== SUPT16H SPT16 homolog, facilitates chromatin remodeling subunit, Chlorocebus sabaeus [A0A0D9RVC3] ==

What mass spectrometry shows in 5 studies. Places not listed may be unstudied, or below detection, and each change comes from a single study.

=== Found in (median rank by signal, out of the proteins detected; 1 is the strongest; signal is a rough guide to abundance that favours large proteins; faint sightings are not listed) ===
* COS-7 cells | #390 of 7900 (1 study)
* Vero E6 cells (Chlorocebus sabaeus with Severe acute respiratory syndrome coronavirus 2) | #420 of 4300 (4 studies, 110 to 990)
* Vero E6 cells | #490 of 5100 (2 studies, 92 to 900)